Macaca fascicularis PSMC1, Proteasome 26S subunit, ATPase 1 [A0A7N9ICX5]

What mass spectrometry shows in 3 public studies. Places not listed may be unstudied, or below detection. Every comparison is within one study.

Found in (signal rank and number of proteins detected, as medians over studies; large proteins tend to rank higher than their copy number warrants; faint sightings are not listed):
  cerebral cortex [no. 1100 of 5300 (1 study)]
  spinal cord [no. 1300 of 5200 (1 study)]
  sperm [no. 720 of 1500 (1 study)]

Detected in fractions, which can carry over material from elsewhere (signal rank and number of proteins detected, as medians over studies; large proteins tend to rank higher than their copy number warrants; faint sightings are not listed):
  cerebral cortex, synaptosomes [no. 1500 of 7900 (1 study)]